## Proteus mirabilis ruvB Holliday junction branch migration complex subunit RuvB

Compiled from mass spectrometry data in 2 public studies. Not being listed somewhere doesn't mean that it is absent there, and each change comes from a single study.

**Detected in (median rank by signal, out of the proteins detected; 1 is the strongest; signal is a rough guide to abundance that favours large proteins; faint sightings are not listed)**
- cultured cells | no. 1100 of 1700 (1 study)
- biofilm (Proteus mirabilis with Escherichia coli with Enterococcus faecalis) | no. 2200 of 5700 (1 study)
- biofilm (Proteus mirabilis with Escherichia coli) | no. 2300 of 5300 (1 study)
- biofilm (Proteus mirabilis with Enterococcus faecalis) | no. 2300 of 5000 (1 study)